rpl2-A Large ribosomal subunit protein uL2cz/uL2cy in Triticum aestivum [P11534]

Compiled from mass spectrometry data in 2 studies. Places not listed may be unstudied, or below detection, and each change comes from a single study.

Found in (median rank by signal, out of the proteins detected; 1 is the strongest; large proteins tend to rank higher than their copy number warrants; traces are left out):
  leaf | no. 1100 of 4100 (1 study)

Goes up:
  leaf rust (P. triticina race-1, 5 d) vs mock, in susceptible Thatcher — leaf apoplastic fluid of bread wheat (Triticum aestivum) seedlings — 5.8-fold (n=3)

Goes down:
  drought (20% PEG-6000, 8 days) vs control — leaves of hydroponically grown wheat seedlings (cultivar Leningradskaya 6) — 1.5-fold (n=3)